# cDNA, FLJ93570, highly similar to Homo sapiens phosphoribosyl pyrophosphate synthetase-associated protein 2 (PRPSAP2), mRNA (B2R7R5) in Homo sapiens

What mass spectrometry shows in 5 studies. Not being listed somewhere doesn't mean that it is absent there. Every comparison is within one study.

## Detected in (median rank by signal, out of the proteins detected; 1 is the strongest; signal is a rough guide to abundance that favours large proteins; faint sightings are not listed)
* coronary artery smooth muscle cells: rank 2100 of 3800 (1 study)
* AML cells: rank 2800 of 5700 (1 study)
* gingival fibroblasts (Homo sapiens with Human alphaherpesvirus 1): rank 2700 of 5200 (1 study)
* T24 cells: rank 2800 of 5700 (1 study)

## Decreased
* human induced pluripotent stem cells undergoing hepatogenic differentiation | day 12 of hepatogenic differentiation vs day 0 undifferentiated | 2× (n=4)
* human induced pluripotent stem cells undergoing hepatogenic differentiation | day 12 of HC3X differentiation vs day 0 undifferentiated | 2× (n=4)